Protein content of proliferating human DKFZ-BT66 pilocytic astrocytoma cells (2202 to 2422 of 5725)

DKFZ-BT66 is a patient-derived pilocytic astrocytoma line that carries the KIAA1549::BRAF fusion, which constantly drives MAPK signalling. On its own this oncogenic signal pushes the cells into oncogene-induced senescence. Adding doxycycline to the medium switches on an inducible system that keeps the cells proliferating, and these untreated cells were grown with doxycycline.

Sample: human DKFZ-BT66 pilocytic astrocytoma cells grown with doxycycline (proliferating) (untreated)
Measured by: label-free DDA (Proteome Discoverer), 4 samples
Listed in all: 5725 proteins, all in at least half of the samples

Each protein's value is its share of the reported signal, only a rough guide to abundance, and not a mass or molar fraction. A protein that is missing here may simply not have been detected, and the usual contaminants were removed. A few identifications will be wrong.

rank,gene,description,amount (ppm)
2202,PVR,Poliovirus receptor,38
2203,SUN1,SUN domain-containing protein 1,37
2204,AMPD2,AMP deaminase 2,37
2205,GM2A,Ganglioside GM2 activator,37
2206,IDE,Insulin-degrading enzyme,37
2207,LIN7C,Protein lin-7 homolog C,37
2208,SEL1L,Protein sel-1 homolog 1,37
2209,WRNIP1,ATPase WRNIP1,37
2210,ALKBH7,"Alpha-ketoglutarate-dependent dioxygenase alkB homolog 7, mitochondrial",37
2211,PNPLA6,Patatin-like phospholipase domain-containing protein 6,37
2212,DDB2,DNA damage-binding protein 2,37
2213,CDK11B,Cyclin-dependent kinase 11B,37
2214,LTBP1,Latent-transforming growth factor beta-binding protein 1,37
2215,SUPV3L1,"ATP-dependent RNA helicase SUPV3L1, mitochondrial",37
2216,SMARCB1,SWI/SNF-related matrix-associated actin-dependent regulator of chromatin subfamily B member 1,37
2217,NDUFB3,NADH dehydrogenase [ubiquinone] 1 beta subcomplex subunit 3,37
2218,FARP1,"FERM, ARHGEF and pleckstrin domain-containing protein 1",37
2219,WDR11,WD repeat-containing protein 11,37
2220,BAZ1B,Tyrosine-protein kinase BAZ1B,37
2221,TNPO3,Transportin-3,37
2222,SDF2L1,Stromal cell-derived factor 2-like protein 1,37
2223,RHEB,GTP-binding protein Rheb,37
2224,CES2,Cocaine esterase,37
2225,CIAPIN1,Anamorsin,37
2226,GOLGA5,Golgin subfamily A member 5,37
2227,GTF3C4,General transcription factor 3C polypeptide 4,37
2228,ATM,Serine-protein kinase ATM,37
2229,NUDT1,Oxidized purine nucleoside triphosphate hydrolase,37
2230,PTGS1,Prostaglandin G/H synthase 1,37
2231,GLIPR2,Golgi-associated plant pathogenesis-related protein 1,37
2232,COX7A2L,"Cytochrome c oxidase subunit 7A2-like, mitochondrial",37
2233,BCAT2,"Branched-chain-amino-acid aminotransferase, mitochondrial",37
2234,CUL2,Cullin-2,37
2235,FTO,Alpha-ketoglutarate-dependent dioxygenase FTO,37
2236,RSL1D1,Ribosomal L1 domain-containing protein 1,36
2237,MCFD2,Multiple coagulation factor deficiency protein 2,36
2238,BPNT1,"3'(2'),5'-bisphosphate nucleotidase 1",36
2239,ZNF326,DBIRD complex subunit ZNF326,36
2240,UQCC2,Ubiquinol-cytochrome c reductase complex assembly factor 2,36
2241,ECSCR,Endothelial cell-specific chemotaxis regulator,36
2242,RAP1GDS1,Rap1 GTPase-GDP dissociation stimulator 1,36
2243,ELAC2,Zinc phosphodiesterase ELAC protein 2,36
2244,RUFY1,RUN and FYVE domain-containing protein 1,36
2245,WASHC2A,WASH complex subunit 2A,36
2246,GLIPR1,Glioma pathogenesis-related protein 1,36
2247,CPNE2,Copine-2,36
2248,EXOSC10,Exosome complex component 10,36
2249,PIGK,GPI-anchor transamidase,36
2250,POLR2E,"DNA-directed RNA polymerases I, II, and III subunit RPABC1",36
2251,LYPLA1,Acyl-protein thioesterase 1,36
2252,SEPTIN10,Septin-10,36
2253,CBX1,Chromobox protein homolog 1,36
2254,MRPL19,Large ribosomal subunit protein bL19m,35
2255,TARS2,"Threonine--tRNA ligase, mitochondrial",35
2256,BCKDK,Branched-chain alpha-ketoacid dehydrogenase kinase,35
2257,FMR1,Fragile X messenger ribonucleoprotein 1,35
2258,LSM6,U6 snRNA-associated Sm-like protein LSm6,35
2259,DDRGK1,DDRGK domain-containing protein 1,35
2260,MRTO4,mRNA turnover protein 4 homolog,35
2261,HIP1R,Huntingtin-interacting protein 1-related protein,35
2262,RNF20,E3 ubiquitin-protein ligase BRE1A,35
2263,TNPO2,Transportin-2,35
2264,BCAM,Basal cell adhesion molecule,35
2265,CMPK2,"UMP-CMP kinase 2, mitochondrial",35
2266,CPSF2,Cleavage and polyadenylation specificity factor subunit 2,35
2267,IST1,IST1 homolog,35
2268,GREM1,Gremlin-1,35
2269,PDE12,"2',5'-phosphodiesterase 12",35
2270,PRKAA1,5'-AMP-activated protein kinase catalytic subunit alpha-1,35
2271,WASHC5,WASH complex subunit 5,35
2272,CRK,Adapter molecule crk,35
2273,USP11,Ubiquitin carboxyl-terminal hydrolase 11,35
2274,ELP1,Elongator complex protein 1,35
2275,HOOK3,Protein Hook homolog 3,35
2276,SYNGR2,Synaptogyrin-2,35
2277,PPP6C,Serine/threonine-protein phosphatase 6 catalytic subunit,35
2278,ADRM1,Proteasomal ubiquitin receptor ADRM1,35
2279,OAS3,2'-5'-oligoadenylate synthase 3,34
2280,TMCO1,Calcium load-activated calcium channel,34
2281,PPP1R7,Protein phosphatase 1 regulatory subunit 7,34
2282,TMEM161A,Transmembrane protein 161A,34
2283,UBTF,Nucleolar transcription factor 1,34
2284,CCN1,CCN family member 1,34
2285,ACACA,Acetyl-CoA carboxylase 1,34
2286,DNAJB4,DnaJ homolog subfamily B member 4,34
2287,BPNT2,"Golgi-resident adenosine 3',5'-bisphosphate 3'-phosphatase",34
2288,LIMS1,LIM and senescent cell antigen-like-containing domain protein 1,34
2289,EXOSC9,Exosome complex component RRP45,34
2290,GTF2F1,General transcription factor IIF subunit 1,34
2291,MX1,Interferon-induced GTP-binding protein Mx1,34
2292,TBC1D5,TBC1 domain family member 5,34
2293,APP,Amyloid-beta precursor protein,34
2294,PAIP1,Polyadenylate-binding protein-interacting protein 1,34
2295,BCAS2,Pre-mRNA-splicing factor SPF27,34
2296,GYG1,Glycogenin-1,34
2297,MGAT1,"Alpha-1,3-mannosyl-glycoprotein 2-beta-N-acetylglucosaminyltransferase",34
2298,HDGFL3,Hepatoma-derived growth factor-related protein 3,34
2299,HEBP1,Heme-binding protein 1,34
2300,ATP1B1,Sodium/potassium-transporting ATPase subunit beta-1,34
2301,SF3B5,Splicing factor 3B subunit 5,34
2302,TRIM25,E3 ubiquitin/ISG15 ligase TRIM25,34
2303,DHX16,Pre-mRNA-splicing factor ATP-dependent RNA helicase DHX16,34
2304,SKIC3,Superkiller complex protein 3,33
2305,WDR82,WD repeat-containing protein 82,33
2306,KDSR,3-ketodihydrosphingosine reductase,33
2307,PEPD,Xaa-Pro dipeptidase,33
2308,NME3,Nucleoside diphosphate kinase 3,33
2309,GK,Glycerol kinase,33
2310,NT5C2,Cytosolic purine 5'-nucleotidase,33
2311,PI4KA,Phosphatidylinositol 4-kinase alpha,33
2312,CSRP2,Cysteine and glycine-rich protein 2,33
2313,MCU,"Calcium uniporter protein, mitochondrial",33
2314,ATP6V1G1,V-type proton ATPase subunit G 1,33
2315,REXO2,"Oligoribonuclease, mitochondrial",33
2316,ALDH8A1,2-aminomuconic semialdehyde dehydrogenase,33
2317,CEBPB,CCAAT/enhancer-binding protein beta,33
2318,COASY,Bifunctional coenzyme A synthase,33
2319,CYB5A,Cytochrome b5,33
2320,GLRX,Glutaredoxin-1,33
2321,NUP58,Nucleoporin p58/p45,33
2322,SDF2,Stromal cell-derived factor 2,33
2323,PARN,Poly(A)-specific ribonuclease PARN,33
2324,ENDOD1,Endonuclease domain-containing 1 protein,33
2325,PIGT,GPI-anchor transamidase component PIGT,33
2326,TRMT112,Multifunctional methyltransferase subunit TRM112-like protein,33
2327,ZMPSTE24,CAAX prenyl protease 1 homolog,33
2328,DAG1,Dystroglycan 1,33
2329,LLGL1,Lethal(2) giant larvae protein homolog 1,33
2330,BOLA2,BolA-like protein 2,33
2331,NEDD8,Ubiquitin-like protein NEDD8,33
2332,QRICH1,Transcriptional regulator QRICH1,33
2333,DDX27,Probable ATP-dependent RNA helicase DDX27,33
2334,TBL3,Transducin beta-like protein 3,33
2335,PHLDB1,Pleckstrin homology-like domain family B member 1,33
2336,CPSF1,Cleavage and polyadenylation specificity factor subunit 1,33
2337,CHCHD2,Coiled-coil-helix-coiled-coil-helix domain-containing protein 2,33
2338,GSDME,Gasdermin-E,32
2339,TPBG,Trophoblast glycoprotein,32
2340,NDUFS4,"NADH dehydrogenase [ubiquinone] iron-sulfur protein 4, mitochondrial",32
2341,ZGPAT,Zinc finger CCCH-type with G patch domain-containing protein,32
2342,METAP2,Methionine aminopeptidase 2,32
2343,BRD4,Bromodomain-containing protein 4,32
2344,GPKOW,G-patch domain and KOW motifs-containing protein,32
2345,NDUFB1,NADH dehydrogenase [ubiquinone] 1 beta subcomplex subunit 1,32
2346,PLCB3,"1-phosphatidylinositol 4,5-bisphosphate phosphodiesterase beta-3",32
2347,HTATSF1,17S U2 SnRNP complex component HTATSF1,32
2348,KIF1C,Kinesin-like protein KIF1C,32
2349,CDK12,Cyclin-dependent kinase 12,32
2350,ATAD2,ATPase family AAA domain-containing protein 2,32
2351,B3GAT3,Galactosylgalactosylxylosylprotein 3-beta-glucuronosyltransferase 3,32
2352,VPS28,Vacuolar protein sorting-associated protein 28 homolog,32
2353,LOX,Protein-lysine 6-oxidase,32
2354,KIRREL1,Kin of IRRE-like protein 1,32
2355,POLG,DNA polymerase subunit gamma-1,32
2356,PPIH,Peptidyl-prolyl cis-trans isomerase H,32
2357,CWF19L1,CWF19-like protein 1,32
2358,BTAF1,TATA-binding protein-associated factor 172,32
2359,TMED1,Transmembrane emp24 domain-containing protein 1,32
2360,KDM3B,Lysine-specific demethylase 3B,32
2361,SEC23B,Protein transport protein Sec23B,32
2362,ZC3H18,Zinc finger CCCH domain-containing protein 18,32
2363,SELENOF,Selenoprotein F,32
2364,SPECC1L,Cytospin-A,32
2365,MCCC1,"Methylcrotonoyl-CoA carboxylase subunit alpha, mitochondrial",32
2366,TTLL12,Tubulin--tyrosine ligase-like protein 12,31
2367,WDHD1,WD repeat and HMG-box DNA-binding protein 1,31
2368,SAFB2,Scaffold attachment factor B2,31
2369,TAF6,Transcription initiation factor TFIID subunit 6,31
2370,LENG9,Leukocyte receptor cluster member 9,31
2371,CLUH,Clustered mitochondria protein homolog,31
2372,DGKA,Diacylglycerol kinase alpha,31
2373,MACROD1,ADP-ribose glycohydrolase MACROD1,31
2374,MYO18A,Unconventional myosin-XVIIIa,31
2375,TBCE,Tubulin-specific chaperone E,31
2376,TSTD1,Thiosulfate:glutathione sulfurtransferase,31
2377,STX7,Syntaxin-7,31
2378,PPP5C,Serine/threonine-protein phosphatase 5,31
2379,PRCP,Lysosomal Pro-X carboxypeptidase,31
2380,DHCR24,Delta(24)-sterol reductase,31
2381,POLDIP2,Polymerase delta-interacting protein 2,31
2382,MEPCE,7SK snRNA methylphosphate capping enzyme,31
2383,CYBRD1,Plasma membrane ascorbate-dependent reductase CYBRD1,31
2384,FAM98A,Protein FAM98A,31
2385,TRA2A,Transformer-2 protein homolog alpha,31
2386,ACBD5,Acyl-CoA-binding domain-containing protein 5,31
2387,GTF3C3,General transcription factor 3C polypeptide 3,31
2388,PPIL4,Peptidyl-prolyl cis-trans isomerase-like 4,31
2389,MTX1,Metaxin-1,31
2390,USP39,Ubiquitin carboxyl-terminal hydrolase 39,31
2391,SNX8,Sorting nexin-8,31
2392,ACADS,"Short-chain specific acyl-CoA dehydrogenase, mitochondrial",31
2393,DIS3,Exosome complex exonuclease RRP44,31
2394,PPP1R12C,Protein phosphatase 1 regulatory subunit 12C,31
2395,AGL,Glycogen debranching enzyme,31
2396,TMEM167A,Protein kish-A,31
2397,ZCCHC8,Zinc finger CCHC domain-containing protein 8,31
2398,PKP4,Plakophilin-4,31
2399,SPTLC1,Serine palmitoyltransferase 1,30
2400,P4HTM,Transmembrane prolyl 4-hydroxylase,30
2401,TSG101,Tumor susceptibility gene 101 protein,30
2402,H3C15,Histone H3.2,30
2403,PPP1CC,Serine/threonine-protein phosphatase PP1-gamma catalytic subunit,30
2404,MICOS13,MICOS complex subunit MIC13,30
2405,ADNP,Activity-dependent neuroprotector homeobox protein,30
2406,CLPX,"ATP-dependent clpX-like chaperone, mitochondrial",30
2407,SEC61G,Protein transport protein Sec61 subunit gamma,30
2408,PAF1,RNA polymerase II-associated factor 1 homolog,30
2409,LANCL2,LanC-like protein 2,30
2410,ALG2,"Alpha-1,3/1,6-mannosyltransferase ALG2",30
2411,FGF2,Fibroblast growth factor 2,30
2412,CUL1,Cullin-1,30
2413,WAPL,Wings apart-like protein homolog,30
2414,PRPF3,U4/U6 small nuclear ribonucleoprotein Prp3,30
2415,PPP1R14B,Protein phosphatase 1 regulatory subunit 14B,30
2416,RBM17,Splicing factor 45,30
2417,GRN,Progranulin,30
2418,TAX1BP3,Tax1-binding protein 3,30
2419,SNRNP27,U4/U6.U5 small nuclear ribonucleoprotein 27 kDa protein,30
2420,CD14,Monocyte differentiation antigen CD14,30
2421,SDHC,"Succinate dehydrogenase cytochrome b560 subunit, mitochondrial",30
2422,SNRPG,Small nuclear ribonucleoprotein G,30